Title: Drosophila melanogaster 3'-5' exonuclease Snipper (Snp)

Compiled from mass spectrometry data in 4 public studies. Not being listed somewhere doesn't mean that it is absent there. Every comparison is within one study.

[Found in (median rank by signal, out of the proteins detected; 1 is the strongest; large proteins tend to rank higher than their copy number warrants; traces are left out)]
- S2R+ cells	#2100 of 4200 (1 study)
- testis	#2800 of 5700 (1 study)
- prepupa	#4300 of 6900 (1 study)

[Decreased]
- Fl(2)d knockdown vs lacZ control knockdown [Drosophila S2R+ cells]: 1.8x (n=4)

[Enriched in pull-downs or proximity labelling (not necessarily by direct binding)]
- cytosolic V5-TurboID vs lacZ without TurboID [NeutrAvidin pull-downs of biotinylated proteins from fat body of non-ablated Drosophila melanogaster larvae, sampled at the 0 h time point]: 9.4x (n=3)